SAOUHSC_02994 (DoxX family protein), Staphylococcus aureus

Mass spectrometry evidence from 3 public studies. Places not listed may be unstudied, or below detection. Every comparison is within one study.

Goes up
- A549 cell infection environment vs TSB medium — ciprofloxacin-resistant Staphylococcus aureus (strain NCTC 8325 background) — 5.3× (n=3)

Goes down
- monensin-resistant mutant 2 vs susceptible parent strain — Staphylococcus aureus USA300 JE2 strains grown in Mueller-Hinton broth — 7.7× (n=2)
- monensin-resistant mutant 3 vs susceptible parent strain — Staphylococcus aureus USA300 JE2 strains grown in Mueller-Hinton broth — 1.3× (n=2)
- monensin-resistant mutant 4 vs susceptible parent strain — Staphylococcus aureus USA300 JE2 strains grown in Mueller-Hinton broth — 12× (n=2)

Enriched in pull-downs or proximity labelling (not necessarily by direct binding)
- MpPPyneOX probe pull-down vs DMSO control pull-down — streptavidin pull-downs of desthiobiotin-clicked proteins from Staphylococcus aureus NCTC 8325 cells — 2.7× (n=3)